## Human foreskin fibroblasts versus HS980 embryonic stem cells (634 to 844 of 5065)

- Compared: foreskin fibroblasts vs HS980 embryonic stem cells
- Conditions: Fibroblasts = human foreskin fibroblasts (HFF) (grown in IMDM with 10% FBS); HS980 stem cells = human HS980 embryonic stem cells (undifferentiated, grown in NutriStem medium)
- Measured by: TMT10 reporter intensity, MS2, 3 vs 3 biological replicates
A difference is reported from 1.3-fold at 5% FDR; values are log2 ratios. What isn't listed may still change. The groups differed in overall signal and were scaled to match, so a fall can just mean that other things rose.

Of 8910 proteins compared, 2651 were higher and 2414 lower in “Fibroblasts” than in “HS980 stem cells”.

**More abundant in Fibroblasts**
Gene	Protein name	Log2 fold change
TBC1D8B	TBC1 domain family member 8B	+1.8
SMAP2	Stromal membrane-associated protein 2	+1.8
COL16A1	Collagen alpha-1(XVI) chain	+1.8
CCKBR	Gastrin/cholecystokinin type B receptor	+1.8
STXBP5	Syntaxin-binding protein 5	+1.8
CALU	Calumenin	+1.8
SLC1A4	Neutral amino acid transporter A	+1.8
SH3PXD2A	SH3 and PX domain-containing protein 2A	+1.8
PRSS23	Serine protease 23	+1.8
MBD2	Methyl-CpG-binding domain protein 2	+1.8
CDH11	Cadherin-11	+1.8
NTM	Neurotrimin	+1.8
GDF15	Growth/differentiation factor 15	+1.8
pk	Protein kinase	+1.8
IFI16	Gamma-interferon-inducible protein 16	+1.8
GSTM3	Glutathione S-transferase Mu 3	+1.8
EHD3	EH domain-containing protein 3	+1.8
ITGA3	Integrin alpha-3	+1.8
VWF	von Willebrand factor	+1.8
RIN1	Ras and Rab interactor 1	+1.8
GNS	N-acetylglucosamine-6-sulfatase	+1.8
MXRA7	Matrix-remodeling-associated protein 7	+1.7
FERMT3	Fermitin family homolog 3	+1.7
OPTN	Optineurin	+1.7
ATP2B4	Plasma membrane calcium-transporting ATPase 4	+1.7
CTBS	Di-N-acetylchitobiase	+1.7
FAM168A	Protein FAM168A	+1.7
LIMA1	LIM domain and actin-binding protein 1	+1.7
PIEZO1	Piezo-type mechanosensitive ion channel component 1	+1.7
RAB3A	Ras-related protein Rab-3A	+1.7
IFIT1	Antiviral innate immune response effector IFIT1	+1.7
CROT	Peroxisomal carnitine O-octanoyltransferase	+1.7
MYO1C	Unconventional myosin-Ic	+1.7
POSTN	Periostin	+1.7
LAYN	Layilin	+1.7
MYDGF	Myeloid-derived growth factor	+1.7
CTSB	Cathepsin B	+1.7
COL12A1	Collagen alpha-1(XII) chain	+1.7
LNPEP	Leucyl-cystinyl aminopeptidase	+1.7
DGKA	Diacylglycerol kinase alpha	+1.7
ADAMTSL1	ADAMTS-like protein 1	+1.7
SLC41A3	Solute carrier family 41 member 3	+1.7
SEMA7A	Semaphorin-7A	+1.7
SLFN5	Schlafen family member 5	+1.7
RAB3B	Ras-related protein Rab-3B	+1.7
LIPA	Lysosomal acid lipase/cholesteryl ester hydrolase	+1.7
ANKRD13A	Ankyrin repeat domain-containing protein 13A	+1.7
ABCC3	ATP-binding cassette sub-family C member 3	+1.7
TFEB	Transcription factor EB	+1.7
SAMD9L	Sterile alpha motif domain-containing protein 9-like	+1.7
SERPINB8	Serpin B8	+1.7
OSMR	Oncostatin-M-specific receptor subunit beta	+1.7
GBA1	Lysosomal acid glucosylceramidase	+1.7
CPT1A	Carnitine O-palmitoyltransferase 1, liver isoform	+1.7
VAMP3	Vesicle-associated membrane protein 3	+1.7
ADK	Adenosine kinase	+1.7
PARVA	Alpha-parvin	+1.7
GREM2	Gremlin-2	+1.7
TMEM87B	Transmembrane protein 87B	+1.7
PVR	Poliovirus receptor	+1.7
IL1RAP	Interleukin-1 receptor accessory protein	+1.7
STARD13	StAR-related lipid transfer protein 13	+1.7
DKK3	Dickkopf-related protein 3	+1.7
PTPN18	Tyrosine-protein phosphatase non-receptor type 18	+1.7
CORO1C	Coronin-1C	+1.7
IFIT2	Interferon-induced protein with tetratricopeptide repeats 2	+1.7
ZNF800	Zinc finger protein 800	+1.7
LTBP4	Latent-transforming growth factor beta-binding protein 4	+1.7
GRAMD2B	GRAM domain-containing protein 2B	+1.7
FAT4	Protocadherin Fat 4	+1.7
GLI2	Zinc finger protein GLI2	+1.7
LIX1L	LIX1-like protein	+1.7
FBLN5	Fibulin-5	+1.7
HMGCL	Hydroxymethylglutaryl-CoA lyase, mitochondrial	+1.7
OAS3	2'-5'-oligoadenylate synthase 3	+1.7
ZCCHC24	Zinc finger CCHC domain-containing protein 24	+1.7
SIL1	Nucleotide exchange factor SIL1	+1.7
WIPI1	WD repeat domain phosphoinositide-interacting protein 1	+1.7
FILIP1L	Filamin A-interacting protein 1-like	+1.7
PLEKHA2	Pleckstrin homology domain-containing family A member 2	+1.7
SH3BGRL3	SH3 domain-binding glutamic acid-rich-like protein 3	+1.7
ITGA5	Integrin alpha-5	+1.6
TIMP2	Metalloproteinase inhibitor 2	+1.6
PARP4	Protein mono-ADP-ribosyltransferase PARP4	+1.6
ZNF703	Zinc finger protein 703	+1.6
PTGES	Prostaglandin E synthase	+1.6
NRCAM	Neuronal cell adhesion molecule	+1.6
PRAF2	PRA1 family protein 2	+1.6
ARID5B	AT-rich interactive domain-containing protein 5B	+1.6
SARG	Specifically androgen-regulated gene protein	+1.6
BBS1	BBSome complex member BBS1	+1.6
SEC14L2	SEC14-like protein 2	+1.6
ADAM9	Disintegrin and metalloproteinase domain-containing protein 9	+1.6
PHLDA2	Pleckstrin homology-like domain family A member 2	+1.6
SSC5D	Soluble scavenger receptor cysteine-rich domain-containing protein SSC5D	+1.6
PRSS12	Neurotrypsin	+1.6
RUFY2	RUN and FYVE domain-containing protein 2	+1.6
ZBTB38	Zinc finger and BTB domain-containing protein 38	+1.6
PCOLCE	Procollagen C-endopeptidase enhancer 1	+1.6
SEMA3C	Semaphorin-3C	+1.6
PLOD1	Procollagen-lysine,2-oxoglutarate 5-dioxygenase 1	+1.6
VAMP5	Vesicle-associated membrane protein 5	+1.6
BHMT	Betaine--homocysteine S-methyltransferase 1	+1.6
MPRIP	Myosin phosphatase Rho-interacting protein	+1.6
PLOD3	Multifunctional procollagen lysine hydroxylase and glycosyltransferase LH3	+1.6

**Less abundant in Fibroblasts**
Gene name	Protein	Log2 fold change
DDX21	Nucleolar RNA helicase 2	-1.2
TMSB15B/TMSB15A	Thymosin beta-15B	-1.2
MTERF1	Transcription termination factor 1, mitochondrial	-1.2
FASN	Fatty acid synthase	-1.2
USP11	Ubiquitin carboxyl-terminal hydrolase 11	-1.2
HMGB3	High mobility group protein B3	-1.2
VIL1	Villin-1	-1.2
PAPOLG	Poly(A) polymerase gamma	-1.2
DDX52	Probable ATP-dependent RNA helicase DDX52	-1.2
TUBB2A	Tubulin beta-2A chain	-1.2
FABP5	Fatty acid-binding protein 5	-1.2
MORF4L1	Mortality factor 4-like protein 1	-1.2
NLRP2	NACHT, LRR and PYD domains-containing protein 2	-1.1
ZNF205	Transcriptional repressor RHIT	-1.1
HSPE1	10 kDa heat shock protein, mitochondrial	-1.1
PRKCZ	Protein kinase C zeta type	-1.1
ZNF48	Zinc finger protein 48	-1.1
ORC2	Origin recognition complex subunit 2	-1.1
FBXW2	F-box/WD repeat-containing protein 2	-1.1
PBDC1	Protein PBDC1	-1.1
CENPQ	Centromere protein Q	-1.1
STEEP1	STING ER exit protein	-1.1
MAOA	Amine oxidase [flavin-containing] A	-1.1
SFXN5	Sideroflexin-5	-1.1
NEFM	Neurofilament medium polypeptide	-1.1
MARK1	Serine/threonine-protein kinase MARK1	-1.1
DCUN1D5	DCN1-like protein 5	-1.1
PLAAT3	Phospholipase A and acyltransferase 3	-1.1
SLC7A3	Cationic amino acid transporter 3	-1.1
ZFAND6	AN1-type zinc finger protein 6	-1.1
ZSCAN10	Zinc finger and SCAN domain-containing protein 10	-1.1
DNA2	DNA replication ATP-dependent helicase/nuclease DNA2	-1.1
CUTC	Copper homeostasis protein cutC homolog	-1.1
ATF7IP	Activating transcription factor 7-interacting protein 1	-1.1
CENPK	Centromere protein K	-1.1
MCM6	DNA replication licensing factor MCM6	-1.1
SEMA4B	Semaphorin-4B	-1.1
EPHB6	Ephrin type-B receptor 6	-1.1
ZNF281	Zinc finger protein 281	-1.1
CDC6	Cell division control protein 6 homolog	-1.1
SERPINF1	Pigment epithelium-derived factor	-1.1
GPATCH4	G patch domain-containing protein 4	-1.1
CDC20	Cell division cycle protein 20 homolog	-1.1
ZMYM2	Zinc finger MYM-type protein 2	-1.1
CBS	Cystathionine beta-synthase	-1.1
MKI67	Proliferation marker protein Ki-67	-1.1
POLD3	DNA polymerase delta subunit 3	-1.1
ZBTB3	Zinc finger and BTB domain-containing protein 3	-1.1
KLHL7	Kelch-like protein 7	-1.1
MSI1	RNA-binding protein Musashi homolog 1	-1.1
ARRB2	Beta-arrestin-2	-1.1
TCF7L1	Transcription factor 7-like 1	-1.1
SALL3	Sal-like protein 3	-1.1
CECR2	Chromatin remodeling regulator CECR2	-1.1
TARS1	Threonine--tRNA ligase 1, cytoplasmic	-1.1
LRG1	Leucine-rich alpha-2-glycoprotein	-1.1
PPM1E	Protein phosphatase 1E	-1.1
GINS4	DNA replication complex GINS protein SLD5	-1.1
HMGA1	High mobility group protein HMG-I/HMG-Y	-1.1
RTKN	Rhotekin	-1.1
TIMM8A	Mitochondrial import inner membrane translocase subunit Tim8 A	-1.1
BPTF	Nucleosome-remodeling factor subunit BPTF	-1.1
HTATSF1	17S U2 SnRNP complex component HTATSF1	-1.1
MCM3	DNA replication licensing factor MCM3	-1.1
FAM193B	Protein FAM193B	-1.1
FAM83D	Protein FAM83D	-1.1
SLFN13	Schlafen family member 13	-1.1
SVBP	Small vasohibin-binding protein	-1.1
RAB15	Ras-related protein Rab-15	-1.1
TIMM17B	Mitochondrial import inner membrane translocase subunit Tim17-B	-1.1
DCP2	m7GpppN-mRNA hydrolase	-1.1
POU2F1	POU domain, class 2, transcription factor 1	-1.1
KBTBD8	Kelch repeat and BTB domain-containing protein 8	-1.1
TMA7/TMA7B	Translation machinery-associated protein 7	-1.1
LYAR	Cell growth-regulating nucleolar protein	-1.1
HOOK1	Protein Hook homolog 1	-1.1
KIN	DNA/RNA-binding protein KIN17	-1.1
DESI2	Deubiquitinase DESI2	-1.1
KIF2C	Kinesin-like protein KIF2C	-1.1
LUC7L	Putative RNA-binding protein Luc7-like 1	-1.1
FADS1	Acyl-CoA (8-3)-desaturase	-1.1
SMAD1	Mothers against decapentaplegic homolog 1	-1.1
PHGDH	D-3-phosphoglycerate dehydrogenase	-1.1
TMEM164	Transmembrane protein 164	-1.1
CKB	Creatine kinase B-type	-1.1
TCEAL8	Transcription elongation factor A protein-like 8	-1.1
ZNF649	Zinc finger protein 649	-1.1
PDZD4	PDZ domain-containing protein 4	-1.1
EPB41	Protein 4.1	-1.1
H2AZ2/H2AZ1	Histone H2A.V	-1.1
DPYSL4	Dihydropyrimidinase-related protein 4	-1.1
TP53	Cellular tumor antigen p53	-1.1
CREB3L4	Cyclic AMP-responsive element-binding protein 3-like protein 4	-1.1
OCIAD2	OCIA domain-containing protein 2	-1.1
WNK2	Serine/threonine-protein kinase WNK2	-1.1
ZNF208	Zinc finger protein 208	-1.0
HAT1	Histone acetyltransferase type B catalytic subunit	-1.0
MSMO1	Methylsterol monooxygenase 1	-1.0
F11R	Junctional adhesion molecule A	-1.0
MLF1	Myeloid leukemia factor 1	-1.0
HMMR	Hyaluronan mediated motility receptor	-1.0
C1orf226	Uncharacterized protein C1orf226	-1.0
GLDC	Glycine dehydrogenase (decarboxylating), mitochondrial	-1.0
ARMCX2	Armadillo repeat-containing X-linked protein 2	-1.0
PRODH	Proline dehydrogenase 1, mitochondrial	-1.0
TRIM28	Transcription intermediary factor 1-beta	-1.0